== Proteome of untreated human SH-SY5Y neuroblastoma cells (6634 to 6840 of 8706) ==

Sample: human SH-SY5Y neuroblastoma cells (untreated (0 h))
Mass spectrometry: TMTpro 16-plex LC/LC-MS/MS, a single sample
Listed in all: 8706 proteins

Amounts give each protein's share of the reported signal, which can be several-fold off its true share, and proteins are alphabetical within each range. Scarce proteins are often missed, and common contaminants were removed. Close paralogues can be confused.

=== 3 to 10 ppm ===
ABHD14B
ADAT1
ALPG
AMN1
ARG2
ARHGEF37
ARMC7
ASRGL1
ASTN2
ATG101
ATG13
ATP11B
B3KUU7 cDNA FLJ40663 fis, clone THYMU2020289, highly similar to Dual specificity protein kinase CLK3
B4E3G2 DNA topoisomerase
B7Z2G3 cDNA FLJ53317, highly similar to Band 4.1-like protein 3
B8XY82 Glutamate receptor 2
BCAT2
BEND4
BORCS6
C2CD3
C2orf72
CADPS
CALB1
CAMKK1
CAMLG
CCDC77
CCDC92
CCHCR1
CDC20
CDC45
CDH11
CDK8
CENPN
CEP170B
CNOT7
CNTN4
CNTNAP1
CNTNAP2
COCH
COL18A1
COLGALT2
COMMD9
CROCC2
CRY1
CSRP2
CUEDC1
CUL9
DAPK3
DCAF16
DCBLD2
DCTD
DDX11
DENND2B
DHX32
DNAJC15
DTNBP1
DYRK2
ECT2
EEF2K
EFNB1
ELAPOR2
ERICH1
ERMP1
FAAP100
FAIM
FLJ10769
FRAS1
GNG2
GNPTAB
GPAM
GPATCH2L
GRM8
HAUS7
HECW2
HMGN5
HSCB
HSPG2
INO80C
INTU
IRF3
JRKL
JUN
KANSL2
KCTD2
KCTD21
KDSR
KIF7
LGMN
LRRC7
LYRM2
MAGEH1
MANEA
MAPK10
MBNL3
MED13L
MED27
MEGF8
MEMO1
MIB2
MIF4GD
MLXIP
MTCH1
MTFR2
MTMR10
MTMR8
NAXD
NBR1
NCOA4
NDRG4
NDUFB1
NEIL3
NLGN4X
NOTCH2
NPTX2
NPY
NSMAF
OBI1
ODAD2
PARD6A
PARVA
PCDH1
PDE10A
PDE2A
PDRG1
PDZD2
PHC3
PHF12
PHLPP1
PIANP
PIGA
PIK3CA
PIP4P2
PLXNC1
POLL
PPM1E
PPP6R2
PTCH1
PTDSS2
RAB27A
RAD1
RAD51D
RASGRF1
RASSF10
RASSF2
RETREG3
RGS10
RGS12
RMND5A
RPIA
RPS6KA4
SENP7
SERPINB1
SFMBT2
SH2B1
SHPK
SHROOM3
SIGLEC1
SIRT6
SLC25A14
SLC25A46
SLC2A13
SLX4IP
SNX25
SPNS1
ST6GAL2
STX8
STXBP5L
SUCO
SV2C
SYNGAP1
TINF2
TMEM11
TMEM177
TMEM205
TRABD
TRIM11
TRIM37
TSNAXIP1
TTC19
TTC8
TTI2
TUBE1
TULP4
TYW3
UBTD1
UEVLD
USP1
USPL1
UTY
VMA22
WASHC3
WDFY4
WDR17
WDR45
WHR1
ZBTB17
ZC4H2
ZCCHC17
ZFP1
ZHX3
ZNF286A
ZNF358
ZNF397
ZNF518B
ZNF77
ZNFX1
ZSWIM3